## ICOSLG ICOS ligand in Homo sapiens

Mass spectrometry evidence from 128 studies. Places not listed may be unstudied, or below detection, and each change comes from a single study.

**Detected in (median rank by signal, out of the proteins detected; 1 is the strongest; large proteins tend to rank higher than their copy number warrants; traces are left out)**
• urine: no. 150 of 990 (12 studies, middle half 110 to 220)
• cerebrospinal fluid: no. 330 of 860 (23 studies, middle half 260 to 440)
• amniotic fluid: no. 530 of 1800 (1 study)
• blood plasma: no. 340 of 590 (11 studies, middle half 330 to 360)
• follicular fluid: no. 570 of 980 (1 study)
• bronchoalveolar lavage fluid: no. 930 of 1800 (1 study)
• iPSC-derived macrophages: no. 2500 of 7200 (2 studies, 1800 to 3100)
• intestine: no. 1600 of 2600 (1 study)
• jejunal enteroids: no. 2700 of 6700 (1 study)
• breast: no. 3100 of 7300 (1 study)
• myotubes: no. 2600 of 4800 (1 study)
• OCI-AML3 cells: no. 2600 of 4300 (1 study)
• HUVEC: no. 3900 of 8500 (1 study)
• monocyte-derived macrophages: no. 3300 of 5800 (1 study)
• HEK293 cells: no. 4200 of 8800 (2 studies, 2700 to 5700)
• blood outgrowth endothelial cells: no. 4300 of 8300 (1 study)
• MM.1S cells: no. 3700 of 6100 (2 studies, 3700 to 3800)
• endothelial colony forming cells: no. 4400 of 8300 (1 study)
• colon organoids: no. 4100 of 6800 (1 study)
• SW1463 cells: no. 4700 of 8600 (1 study)
• OCI-Ly1 cells: no. 4500 of 7900 (1 study)
• umbilical vein endothelial cells: no. 4200 of 6700 (1 study)
• intestinal organoid monolayers (Homo sapiens with microbial community): no. 4200 of 6300 (1 study)
• LS174T cells: no. 4100 of 6000 (1 study)
• microglia: no. 4800 of 7200 (1 study)
• HepG2 cells: no. 5200 of 8400 (2 studies, 4600 to 5900)
• PSN1 cells: no. 5500 of 8900 (1 study)
• LNCaP cells: no. 5500 of 8800 (1 study)
• Flp-In T-REx 293 cells: no. 5400 of 8300 (1 study)
• PC-3 cells: no. 5700 of 9000 (1 study)
• KBM-7 cells: no. 5300 of 7500 (1 study)
• cardiac endothelial cells: no. 5700 of 8400 (1 study)
• LS180 cells: no. 7100 of 11000 (1 study)
• prostate cancer cells: no. 6700 of 9600 (1 study)
• iPSC-derived cardiomyocytes: no. 7300 of 11000 (1 study)

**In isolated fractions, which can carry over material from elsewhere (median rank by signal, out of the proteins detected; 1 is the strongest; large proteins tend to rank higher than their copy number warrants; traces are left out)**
• blood plasma, perchloric acid-soluble fraction: no. 86 of 660 (1 study)
• colorectal cancer organoids, culture medium: no. 250 of 3700 (1 study)
• blood plasma, depleted of abundant proteins: no. 140 of 1000 (9 studies, middle half 130 to 260)
• BV-173 cells, cell surface: no. 310 of 2500 (1 study)
• TOM-1 cells, cell surface: no. 330 of 2300 (1 study)
• T128 cells, cell surface: no. 370 of 2800 (1 study)
• B-ALL cell lines, cell surface: no. 200 of 750 (1 study)
• MIA PaCa-2 cells, culture medium: no. 250 of 1100 (1 study)
• blood serum, depleted of abundant proteins: no. 220 of 870 (5 studies, 72 to 350)
• MM.1S cells, cell surface: no. 440 of 2900 (1 study)
• HaCaT cells, cell surface: no. 270 of 1100 (1 study)
• PANC-1 cells, culture medium: no. 300 of 1200 (1 study)
• SUP-B15 cells, cell surface: no. 460 of 2300 (1 study)
• REH cells, cell surface: no. 460 of 2300 (1 study)
• P493-6 cells, membranes: no. 540 of 2700 (1 study)
• SEM cells, cell surface: no. 520 of 2400 (1 study)
• BEL-1 cells, cell surface: no. 540 of 2300 (1 study)
• EBV B lymphoblastoid cells, cell surface: no. 590 of 2700 (1 study)
• myotubes, culture medium: no. 680 of 2500 (1 study)
• SW480 cells, culture medium: no. 1200 of 5100 (1 study)
• plasma cells, cell surface: no. 1100 of 3500 (1 study)
• LS1034 cells, culture medium: no. 1500 of 5700 (1 study)

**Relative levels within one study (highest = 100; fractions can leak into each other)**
• breast cancer cell lines 100, prostate cancer cell lines 82, endometrium cancer cell lines 79, large intestine cancer cell lines 73, down to central nervous system cancer cell lines 30
• HCC1187 cells 100, HCC1569 cells 38, SK-BR-3 cells 38, LCC2 cells 35, down to HCC1954 cells 17
• MDA-MB-157 cells 100, HCC1419 cells 62, HCC1143 cells 55, T47D cells 47, down to CAL-51 cells 21
• HCC1599 cells 100, MDA-MB-468 cells 77, MDA-MB-453 cells 75, SUM185PE cells 73, down to MDA-MB-231 cells 39
• TOM-1 cells cell surface 100, BV-173 cells cell surface 73, REH cells cell surface 50, SEM cells cell surface 46, down to RS4;11 cells cell surface 6
• KOPN-8 cells 100, Kasumi-10 cells 98, MHH-CALL-2 cells 84, HAL-01 cells 81, down to COG-LL-402h cells 8
• fractions of blood plasma: depleted of abundant proteins 100, whole 40
• fractions of MDA-MB-231 cells: large extracellular vesicles 100, small extracellular vesicles 28, blebbisomes 20, motile vesicles 19

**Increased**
• migrasomes purified from human 786-O renal carcinoma cells | ITM2B knockdown vs control | 1.9-fold (n=3)
• serum from human adults depleted of abundant proteins | 4 months after COVID-19 vs acute phase | 3.9-fold (n=16)
• cultured human cells (FamC set) | Torin plus ATR inhibitor vs Torin alone | 1.7-fold (n=4)
• human HCT116 cells with auxin-inducible degron-tagged UPF1 | auxin-induced UPF1 depletion (12 h) vs DMSO | 1.7-fold (n=3)
• human HEK293 Flp-In T-REx cells with tetracycline-induced KRAS-APEX2 fusion | KRAS G12D vs wild-type KRAS expression | 1.9-fold (n=3)
• human HEK293T cells | cysteine-free medium vs complete medium (24 h) | 1.9-fold (n=4)
• proliferative early-passage human IMR90 lung fibroblasts | hydrogen peroxide (2 h, lysed 24 h later) vs untreated | 2.2-fold (n=3)
• human PC3 prostate cancer cells vs human RWPE-1 benign prostate epithelial cells | PC3 prostate cancer cells vs benign RWPE-1 cells, both in MEM | 1.7-fold (n=3)
• human SU-DHL-6 diffuse large B cell lymphoma cells | DOT1L inhibitor vs DMSO | 1.5-fold (n=4)

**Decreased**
• human 22Rv1 prostate cancer cells vs human RWPE-1 benign prostate epithelial cells | 22Rv1 prostate cancer cells vs benign RWPE-1 cells, both in MEM | quantified only in RWPE-1 MEM (n=3)
• amniotic fluid supernatant from human fetal pregnancies | myelomeningocele vs healthy fetuses | 2-fold (n=18)
• primary B cells isolated from human peripheral blood and cultured | EBV infection (2 days) vs uninfected | 1.3-fold (n=3)
• primary B cells isolated from human peripheral blood and cultured | EBV infection (4 days) vs uninfected | 2.1-fold (n=3)
• primary B cells isolated from human peripheral blood and cultured | EBV infection (7 days) vs uninfected | 2.3-fold (n=3)
• primary B cells isolated from human peripheral blood and cultured | EBV infection (14 days) vs uninfected | 1.9-fold (n=3)
• primary B cells isolated from human peripheral blood and cultured | EBV infection (28 days) vs uninfected | 1.9-fold (n=3)
• blood plasma of children | MIS-C acute stage vs febrile viral infection | 1.7-fold (n=16)
• high-abundance-protein-depleted serum from adult humans | COVID-19 patients vs healthy controls | 1.5-fold (n=7)
• serum from human adults | ARDS vs healthy controls | 1.8-fold (n=5)
• serum from human adults | ventilator-associated pneumonia vs healthy controls | 1.9-fold (n=4)
• surgically resected breast tissue from patients with triple-negative breast cancer | triple-negative breast tumor vs matched adjacent non-tumor tissue | 2.1-fold (n=9)
• human BT474 breast cancer cells | 20 µM E2 vs untreated | 1.6-fold (n=4)
• cerebrospinal fluid from human donors | 1% blood spike-in vs no blood | 4.4-fold (n=4)
• cerebrospinal fluid from human patients | subarachnoid hemorrhage vs control | 1.6-fold (n=4)
• differentiated epithelial cells of human colon organoids grown in vitro vs stem cells of human colon organoids grown in vitro | differentiated cells vs stem cells | 1.7-fold (n=3)
• laser-microdissected epithelial cells from human fallopian tube lesions and high-grade serous carcinoma | invasive carcinoma vs FOXJ1-negative epithelium | 2.8-fold (n=6)
• human HFFF-TERT fibroblasts, cell-surface glycoprotein enrichment | vaccinia virus infection (18 h) vs mock | 1.7-fold (n=2)
• proliferative early-passage human IMR90 lung fibroblasts | Inflachromene (5 days) vs untreated | 8.7-fold (n=3)
• intestinal biopsies (ileum or colon) from newly diagnosed, treatment-naive patients and healthy controls | Crohn's disease vs healthy control | 3.5-fold (n=67)
• human iPSC-derived macrophages (KOLF2 line) differentiated in culture | LPS (24 h) vs unstimulated | 1.7-fold (n=3)
• human LNCaP cells grown in charcoal-stripped serum medium | 10 nM R1881 vs ethanol vehicle | 4.3-fold (n=3)
• human LNCaP cells | compound T (48 h) vs DMSO | 3.4-fold (n=3)
• human MCF7 breast cancer cells | tamoxifen-resistant (TAMR) vs parental, both serum-starved and unstimulated | 1.9-fold (n=3)
• human MDA-MB-231 breast cancer cells | WEHI-092 (10 µM, 24 h) vs DMSO | 2-fold (n=5)
• human MDA-MB-231 breast cancer cells | WEHI-092 (24 h) vs DMSO | 2-fold (n=5)
• human MM1.S multiple myeloma cells | dexamethasone plus spironolactone 10 µM vs solvent control | 2.3-fold (n=4)
• human MM1.S multiple myeloma cells | dexamethasone plus spironolactone 10 µM vs dexamethasone alone | 1.8-fold (n=4)
• surface proteins of human monocyte-derived macrophages differentiated in culture from CD14+ blood monocytes | interferon gamma (M1 polarisation) vs M-CSF-only control | 2.8-fold (n=2)
• surface proteins of human monocyte-derived macrophages differentiated in culture from CD14+ blood monocytes | interleukin-4 (M2a polarisation) vs M-CSF-only control | 2.6-fold (n=2)
• urine of adult people | CKD stage 3 vs healthy controls | 2.6-fold (n=6)
• urine of adult people | CKD stage 5 vs healthy controls | 12-fold (n=6)
• urine of adult people | CKD stage 5 vs CKD stage 1 | 7.3-fold (n=9)
• voided urine of symptomatic post-menopausal women | endometrial cancer vs symptomatic controls without cancer | 1.7-fold (n=49)
• urine of people in living kidney transplantation | recipients 4 weeks after transplantation vs donors before transplantation | 5-fold (n=23)

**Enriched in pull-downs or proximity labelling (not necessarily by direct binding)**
• cell surface of human 293T cells | biotinylated glycoproteins vs non-biotinylated background, TECPR2 mutant cells | 42-fold (n=4)

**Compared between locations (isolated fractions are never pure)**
• cortical brain tissue of healthy adult humans | isolated cerebral vessels vs bulk cortical tissue | 2.5-fold lower (n=4)
• Homo sapiens cerebrospinal fluid | extracellular vesicles vs input CSF | 3.2-fold lower (n=2, technical repeats)